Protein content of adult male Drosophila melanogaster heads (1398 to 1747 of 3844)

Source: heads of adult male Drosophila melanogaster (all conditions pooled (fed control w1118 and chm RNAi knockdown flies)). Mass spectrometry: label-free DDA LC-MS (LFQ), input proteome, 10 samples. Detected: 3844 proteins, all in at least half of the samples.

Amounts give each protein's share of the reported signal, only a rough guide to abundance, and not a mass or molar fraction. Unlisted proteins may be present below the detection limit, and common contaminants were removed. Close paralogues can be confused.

gene,protein name,abundance (ppm)
spidey,RH59310p,72
mew,Integrin alpha-PS1,72
Ho,Heme oxygenase,72
su(r),Dihydropyrimidine dehydrogenase,72
Herc4,"HECT and RLD domain containing E3 ubiquitin ligase 4, isoform A",72
Ide,Insulin-degrading enzyme,72
CG15359,GH27779p,72
ND-B14.7,NADH dehydrogenase (Ubiquinone) B14.7 subunit,71
Ttc7,"Tetratricopeptide repeat domain 7, isoform B",71
PlexA,"Plexin A, isoform A",71
Ldh,L-lactate dehydrogenase,71
Lsd-2,Lipid storage droplets surface-binding protein 2,71
Vta1,Vacuolar protein sorting-associated protein VTA1 homolog,71
Rpn11,26S proteasome non-ATPase regulatory subunit 14,71
Ctl1,Choline transporter-like 1,71
Dis3l2,"Dis3 like 3-5 exoribonuclease 2, isoform A",71
REG,LD45860p,71
mmd,"Mind-meld, isoform E",71
mTor,Serine/threonine-protein kinase mTor,71
Pp1-87B/Pp1-13C,Serine/threonine-protein phosphatase alpha-2 isoform,71
woc,"Without children, isoform D",70
Eip55E,"Ecdysone-induced protein 55E, isoform A",70
Plc21C,"1-phosphatidylinositol 4,5-bisphosphate phosphodiesterase classes I and II",70
Dmel\CG11891,AT27361p,70
Dmel\CG15894,"Uncharacterized protein, isoform C",70
anon-WO0118547.367,3-oxoacyl-[acyl-carrier-protein] synthase,70
lincRNA.840,"Uncharacterized protein, isoform G",70
Rdl,Gamma-aminobutyric acid receptor subunit beta,70
Ufm1,Ubiquitin-fold modifier 1,70
ras,Inosine-5'-monophosphate dehydrogenase,70
Letm1,Mitochondrial proton/calcium exchanger protein,70
Dmel\CG9498,FI04444p,70
MRP,ABC-type glutathione-S-conjugate transporter,70
Uggt,UDP-glucose:glycoprotein glucosyltransferase,70
Syn2,FI16515p1,70
CalpA,Calpain-A,70
Cpr73D,"Cuticular protein 73D, isoform B",69
Gp150,"Gp150, isoform E",69
wdp,Protein windpipe,69
Nfs1,"Cysteine desulfurase, mitochondrial",69
TM9SF4,Transmembrane 9 superfamily member,69
RagC-D,GH16429p,69
Rpn13,"Regulatory particle non-ATPase 13, isoform G",69
Hasp,"Hig-anchoring scaffold protein, isoform A",69
Nrx-1,Neurexin 1,69
rump,FI21236p1,69
sdt,"Stardust, isoform P",69
atl,Atlastin,69
Tapdelta,Translocon-associated protein subunit delta,69
Dmel\CG9344,U6 snRNA-associated Sm-like protein LSm6,69
AhcyL1,Adenosylhomocysteinase-like 1,69
Naa15-16,"N(Alpha)-acetyltransferase 15/16, isoform A",68
Sh3beta,SH3 domain-binding glutamic acid-rich protein homolog,68
CG42325,"Uncharacterized protein, isoform A",68
orb2,Translational regulator orb2,68
par-1,Non-specific serine/threonine protein kinase,68
Spase25,Signal peptidase complex subunit 2,68
Prp19,Pre-mRNA-processing factor 19,68
BcDNA:RH44966,RH13652p,68
Papss,LD25351p,68
CG13657,FI01822p,68
Marc,FI02892p,68
inaF-B,GEO10024p1,67
BcDNA:RE21592,Uncharacterized protein,67
Jwa,PRA1 family protein,67
Chro,"Chromator, isoform A",67
l(3)76BDm,FI18195p1,67
Lac,Lachesin,67
CG6001,"Uncharacterized protein, isoform F",67
CAP,"CAP, isoform X",67
Cyp6a20,Probable cytochrome P450 6a20,66
Fas2,Fasciclin-2,66
Dmel\CG11211,RH26557p,66
Met75Ca,MET75Ca protein,66
ergic53,"Ergic53, isoform A",66
CG13498,"Uncharacterized protein, isoform G",66
arm,Armadillo segment polarity protein,66
path,Proton-coupled amino acid transporter-like protein pathetic,66
CG2159,GH16843p,66
Gld,"Glucose dehydrogenase [FAD, quinone]",66
mPges2,FI02878p,66
SpdS,"Spermidine synthase, isoform A",65
fon,"Fondue, isoform B",65
Hexo2,Beta-hexosaminidase,65
cg1316,RE70333p,65
dMEMO,Protein MEMO1,65
Dmel\CG10512,SD05439p1,65
amon,Neuroendocrine convertase 2,65
5PtaseI,"5PtaseI, isoform G",65
CG1598,ATPase ASNA1 homolog,65
Nup93-1,Nuclear pore complex protein Nup93-1,65
Nedd4,E3 ubiquitin-protein ligase Nedd-4,65
BcDNA:RE30174,CG16985 protein,65
Cyp311a1,Probable cytochrome P450 311a1,65
Mppa,Mitochondrial-processing peptidase subunit alpha,65
Mal-A5,alpha-glucosidase,65
blp,Mitochondrial import inner membrane translocase subunit Tim16,65
Obp56a,General odorant-binding protein 56a,65
NdufA3,NADH dehydrogenase [ubiquinone] 1 alpha subcomplex subunit 3,65
Ten-m,Teneurin-m,65
Dmel\CG32017,FI18814p1,64
Npc2h,GEO08227p1,64
AspRS,"Aspartyl-tRNA synthetase, isoform A",64
Dmel\CG9917,FI17510p1,64
LKRSDH,"Lysine ketoglutarate reductase/saccharopine dehydrogenase, isoform A",64
Dmel\CG15117,Beta-glucuronidase,64
snu,"Snustorr, isoform A",64
CG1295,"Uncharacterized protein, isoform C",64
VGlut,"Vesicular glutamate transporter, isoform A",64
cass,Apoptosis inhibitor 5 homolog,64
Ude,"Uracil-DNA degrading factor, isoform B",64
cg7903,"Uncharacterized protein, isoform B",64
wrd,Serine/threonine protein phosphatase 2A regulatory subunit,64
Arc1,Activity-regulated cytoskeleton associated protein 1,64
eIF3e,Eukaryotic translation initiation factor 3 subunit E,64
AIF,"Putative apoptosis-inducing factor 1, mitochondrial",64
Cul1,Cullin homolog 1,64
BEST:GH09055,Zinc carboxypeptidase A 1,64
Eb1,"Eb1, isoform A",63
Nepl11,GH23891p,63
Rab10,LD39986p,63
Grasp65,Grasp65,63
Fmr1,Fragile X messenger ribonucleoprotein 1 homolog,63
gfzf,GST-containing FLYWCH zinc-finger protein,63
Tep4,"Thioester-containing protein 4, isoform B",63
Srp72,Signal recognition particle subunit SRP72,63
KaiR1D,Kainate-type ionotropic glutamate receptor subunit 1D,62
Hrs,Hepatocyte growth factor-regulated tyrosine kinase substrate,62
CG5532,Transmembrane protein 14 homolog,62
goe,Protein gone early,62
fipi,Factor of interpulse interval,62
Snap24,Synaptosomal-associated protein,62
DnaJ-1,DnaJ protein homolog 1,62
NAT1,"NAT1, isoform D",62
CCT7,T-complex protein 1 subunit eta,62
eIF3h,Eukaryotic translation initiation factor 3 subunit H,62
Dmel\CG1371,Nodal modulator 3,62
Sord2,Sorbitol dehydrogenase,62
Crz,Pro-corazonin,62
OtopLc,Proton channel OtopLc,62
ND-MNLL,NADH dehydrogenase [ubiquinone] 1 beta subcomplex subunit 1,62
CG5822,LP22840p,61
anon-WO0118547.398,LD45254p,61
38C.55,Lysosomal Pro-X carboxypeptidase,61
BG:DS01759.2,"Uncharacterized protein, isoform A",61
Cpr57A,"Cuticular protein 57A, isoform A",61
Nrt,Neurotactin,61
Gbeta5,Gbeta5,61
Dmel\CG7966,Methanethiol oxidase,61
Dmel\CG2915,Zinc carboxypeptidase A 1,61
boca,LDLR chaperone boca,61
Nmdmc,"Bifunctional methylenetetrahydrofolate dehydrogenase/cyclohydrolase, mitochondrial",61
ttm50,Mitochondrial import inner membrane translocase subunit TIM50-C,61
CAH2,"Carbonic anhydrase 2, isoform A",61
p120ctn,Adherens junction protein p120,60
gammaSnap2,Gamma-soluble NSF attachment protein,60
BomBc3,"Bomanin bicipital 3, isoform A",60
Mtap,S-methyl-5'-thioadenosine phosphorylase,60
rdgC,Serine/threonine-protein phosphatase rdgC,60
Dmel\CG11309,GH24315p,60
Dmel\CG2258,LD35927p,60
Nep2,Neprilysin-2,60
Dmel\CG3999,Glycine cleavage system P protein,60
pain,Transient receptor potential cation channel protein painless,59
Cpr51A,Cuticular protein 51A,59
EndoGI,"Endonuclease G inhibitor, isoform A",59
jbug,"Jitterbug, isoform F",59
Spn42Dd,Serine protease inhibitor 42Dd,59
PsGEF,"Protostome-specific GEF, isoform E",59
Dcps,m7GpppX diphosphatase,59
Dlic,Dynein light intermediate chain,59
vkg,"Viking, isoform A",59
aPKC,Protein kinase C,59
RabX4,Ras-related protein Rab-1,59
CG7766,Probable phosphorylase b kinase regulatory subunit alpha,58
Jheh2,Epoxide hydrolase,58
sens,Zinc finger protein sens,58
Prosbeta4,Proteasome subunit beta,58
CG5065,Putative fatty acyl-CoA reductase CG5065,58
Mccc2,"Probable methylcrotonoyl-CoA carboxylase beta chain, mitochondrial",58
Rheb,GTP-binding protein Rheb homolog,58
Dmel\CG11883,"Uncharacterized protein, isoform C",58
r,Multifunctional protein r,58
anon-WO0172774.138,GM09977p,58
Ugt302C1,GM04645p,57
mod,DNA-binding protein modulo,57
SmD2,Probable small nuclear ribonucleoprotein Sm D2,57
fray,"Frayed, isoform A",57
Sec13,Protein SEC13 homolog,57
Mi-2,Chromodomain-helicase-DNA-binding protein Mi-2 homolog,57
Dmel\CG9497,"Uncharacterized protein, isoform A",57
ebi,F-box-like/WD repeat-containing protein ebi,57
Sep15,CG7484 protein,57
shrb,Charged multivesicular body protein 4,57
Coprox,Oxygen-dependent coproporphyrinogen-III oxidase,57
Dmel\CG17124,GEO07393p1,57
Listericin,FI09243p,57
lqf,"Liquid facets, isoform C",57
Dmel\CG15739,RE04130p,57
BcDNA:RH38235,"Uncharacterized protein, isoform B",57
stmA,Protein EFR3 homolog cmp44E,57
Sccpdh2,RH49330p,57
AnxB11,Annexin B11,56
Dmel\CG17271,"Uncharacterized protein, isoform A",56
Dmel\CG10194,GH04973p,56
Dmel\CG17544,Acyl-coenzyme A oxidase,56
Nph,GEO09167p1,56
RhoL,Ras-like GTP-binding protein RhoL,56
lark,RNA-binding protein lark,56
Mo25,Protein Mo25,56
Dad1,Dolichyl-diphosphooligosaccharide--protein glycosyltransferase subunit DAD1,56
Ubr3,E3 ubiquitin-protein ligase Ubr3,56
primo-1,Low molecular weight phosphotyrosine protein phosphatase 1,56
Obp56e,"Odorant-binding protein 56e, isoform B",56
MSBP,LD12946p,56
Cox17,Cytochrome c oxidase copper chaperone,56
Dmel\CG5126,LD42035p,56
Dmel\CG13850,GH07286p,56
Rala,Ras-related protein Ral-a,56
hnRNP,"Uncharacterized protein, isoform B",56
mEFTs,"Elongation factor Ts, mitochondrial",56
prtp,Thioredoxin domain-containing protein 5 homolog,56
Rsf1,RNA-binding protein Rsf1,56
Oadh,Probable 2-oxoadipate dehydrogenase complex component E1 homolog,55
Ubqn,Ubiquilin-like protein,55
pn,EG:152A3.5 protein (Fbgn0003116,55
Dmel\CG17224,FI09636p,55
Dmel\CG6435,lysozyme,55
nst,Phosphoacetylglucosamine mutase,55
metro,GH12103p,55
Jupiter,Microtubule-associated protein Jupiter,55
Cyfip,Cytoplasmic FMR1-interacting protein,55
Pex19,"Peroxin 19, isoform A",55
SmD1,Probable small nuclear ribonucleoprotein Sm D1,55
NUCB1,Nucleobindin 1,55
Rox8,"Rox8, isoform B",55
Apf,Diadenosine tetraphosphate hydrolase,55
Dmel\CG4612,LD36772p,55
Faf2,"Fas-associated factor 2, isoform A",55
Sec22,EG:34F3.8 protein,55
Cka,"Connector of kinase to AP-1, isoform G",55
eIF3d1,Eukaryotic translation initiation factor 3 subunit D-1,55
Mthfs,5-formyltetrahydrofolate cyclo-ligase,54
lectin-28C,Lectin type C,54
Dmel\CG9368,RH51268p,54
Spase22-23,Signal peptidase complex subunit 3,54
pzg,LD15904p,54
Ntf-2,NTF2-related export protein,54
eIF3k,Eukaryotic translation initiation factor 3 subunit K,54
Dmel\CG8507,LD29322p,54
Hsp68,Heat shock protein 68,54
Polr2B,DNA-directed RNA polymerase II subunit RPB2,53
Ccp84Ag,Ccp84Ag,53
mIF2,FI21480p1,53
P5cr,Pyrroline-5-carboxylate reductase,53
Dmel\CG5597,GH04238p,53
PP2C,GM14138p,53
Dmel\CG2277,5'-nucleotidase domain-containing protein 1,53
Atg8a,"Autophagy-related 8a, isoform A",53
Dmel\CG16791,"Argus, isoform D",53
E(bx),Nucleosome-remodeling factor subunit NURF301,53
Mkk4,"MAP kinase kinase 4, isoform A",53
Mtx2,LD33138p,53
Dmel\CG8888,GH26015p,53
stck,LIM domain-containing protein,53
GstD3,Inactive glutathione S-transferase D3,53
Dmel\CG10737,GH22187p,53
Nup205,Nuclear pore complex protein Nup205,53
ApepP,Xaa-Pro aminopeptidase ApepP,53
Cbp80,Nuclear cap-binding protein subunit 1,53
Dmel\CG4842,Fat body protein 2,52
Dmel\CG3702,LP05054p,52
Trap1,"Heat shock protein 75 kDa, mitochondrial",52
Pgam5,"Serine/threonine-protein phosphatase Pgam5, mitochondrial",52
Fkbp39,39 kDa FK506-binding nuclear protein,52
Irp-1A,Iron regulatory protein 1A,52
Pabp2,Polyadenylate-binding protein 2,52
Dmel\CG9527,Acyl-coenzyme A oxidase,52
Dmel\CG14407,Glutaredoxin,52
PIP5K59B,"Phosphatidylinositol 4-phosphate 5-kinase at 59B, isoform E",52
OXA1L,BcDNA.GH02220,52
Dmel\CG8149,LD31448p,52
Arf4,ADP ribosylation factor 4,52
CG3760-RB,FI17821p1,51
Sptr,Sepiapterin reductase,51
tws,Protein phosphatase PP2A 55 kDa regulatory subunit,51
Amun,"Amun, isoform A",51
c12.2,"C12.2, isoform A",51
Aos1,Activator of SUMO 1,51
Egm,"Complex I assembly factor Egm, mitochondrial",51
Dmel\CG9775,RE74585p,51
Kr-h2,Krueppel homolog 2,51
CCG31673,Glyoxylate reductase/hydroxypyruvate reductase,51
CG13335,GEO02102p1,51
Dmel\CG1213,GH17672p,51
ReepB,Receptor expression-enhancing protein,51
Rpe,Ribulose-phosphate 3-epimerase,51
Arpc5,Actin-related protein 2/3 complex subunit 5,51
BG:DS00941.11,GH07914p,51
CkIIbeta,Casein kinase II subunit beta,51
BcDNA:GH04922,"Uncharacterized protein, isoform B",51
Cyp4p1,Cytochrome P450 4p1,51
Indy,Protein I'm not dead yet,51
CG7483,Eukaryotic initiation factor 4A-III,51
Hykk,Hydroxylysine kinase,51
Roe1,"GrpE protein homolog, mitochondrial",50
Ppat-Dpck,Bifunctional phosphopantetheine adenylyltransferase - Dephospho-CoA kinase,50
Uba2,SUMO-activating enzyme subunit,50
Gk1,glycerol kinase,50
crim,UPAR/Ly6 domain-containing protein crim,50
Arp2,Actin-related protein 2,50
bai,Transmembrane emp24 domain-containing protein bai,50
TpnC41C,"Troponin C, isoform 1",50
CG15684,Oxysterol-binding protein,50
RhoGAP100F,Rho GTPase-activating protein 100F,50
Mpi,Mannose-6-phosphate isomerase,50
Lasp,LIM and SH3 domain protein Lasp,49
uif,"Uninflatable, isoform B",49
Vps16A,Vacuolar protein sorting-associated protein 16 homolog,49
Ykt6,LD34211p,49
ple,Tyrosine 3-monooxygenase,49
Tmx3,LD24073p,49
TyrRS,Tyrosine--tRNA ligase,49
ABCB7,"ATP binding cassette subfamily B member 7, isoform B",49
Dmel\CG14275,GEO08095p1,49
CG3426,Chitin-binding type-2 domain-containing protein,48
CHOp24,"CHOp24, isoform A",48
Nepl15,FI07649p,48
Dmel\CG32638,FI19011p1,48
BcDNA:RE30346,"Uncharacterized protein, isoform C",48
mor,"Moira, isoform B",48
sds22,GH07711p,48
koi,Klaroid protein,48
Pect,ethanolamine-phosphate cytidylyltransferase,48
TFAM,LD40493p,48
RpL37A,Large ribosomal subunit protein eL43,48
ND-B18,NADH dehydrogenase [ubiquinone] 1 beta subcomplex subunit 7,48
HmgD,High mobility group protein D,48
SCaMC,"Short Calcium-binding mitochondrial carrier, isoform D",48
tho2,"Tho2, isoform B",47
Paf-AHalpha,Platelet-activating factor acetylhydrolase IB subunit beta homolog,47
Torsin,Torsin-like protein,47
PIP82,Protein PIP82,47
Dmel\CG6055,RE43931p,47
alpha-PheRS,Phenylalanine--tRNA ligase alpha subunit,47
tobi,RE74917p,47
Tret1,Trehalose transporter 1,47
nAChRbeta1,Acetylcholine receptor subunit beta-like 1,47
Pfdn2,Probable prefoldin subunit 2,47
CG2640,GH28833p,47